== Entamoeba histolytica CP2, Cysteine proteinase 2 ==

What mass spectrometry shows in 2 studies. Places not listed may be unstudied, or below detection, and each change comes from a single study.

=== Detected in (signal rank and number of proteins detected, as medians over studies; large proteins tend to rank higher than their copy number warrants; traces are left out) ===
- cultured cells  no. 43 of 1800 (1 study)
- 3D intestinal model (Homo sapiens with Entamoeba histolytica)  no. 830 of 1200 (1 study)

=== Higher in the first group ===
- Entamoeba histolytica infection vs uninfected — 3D intestinal tissue model of human colon — quantified only in infected (n=3)